# eIF1A (Eukaryotic translation initiation factor 4C), Drosophila melanogaster

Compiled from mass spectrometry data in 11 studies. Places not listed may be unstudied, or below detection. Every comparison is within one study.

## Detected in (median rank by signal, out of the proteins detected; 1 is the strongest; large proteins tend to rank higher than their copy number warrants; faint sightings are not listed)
  testis [no. 1000 of 5700 (1 study)]
  whole body [no. 1000 of 4300 (2 studies, 930 to 1200)]
  embryo [no. 840 of 1600 (1 study)]
  prepupa [no. 1800 of 6900 (1 study)]
  head [no. 1600 of 5100 (2 studies, 1300 to 1900)]
  S2 cells [no. 870 of 1400 (1 study)]
  S2 cells (Drosophila melanogaster with Cricket paralysis virus) [no. 870 of 1400 (1 study)]
  larva [no. 1700 of 5100 (2 studies, 1500 to 1900)]
  flight muscle [no. 1500 of 2200 (1 study)]

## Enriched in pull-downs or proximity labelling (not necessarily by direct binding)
  oligo-dT polyA+ RNA pull-downs from Drosophila S2 cells | UV crosslinked vs non-crosslinked | 11x (n=3)
  oligo-dT polyA+ RNA pull-downs from Drosophila S2 cells | formaldehyde crosslinked vs non-crosslinked | 49x (n=3)

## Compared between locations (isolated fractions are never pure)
  Drosophila melanogaster | jump muscle vs flight muscle | 1.6x lower (n=2)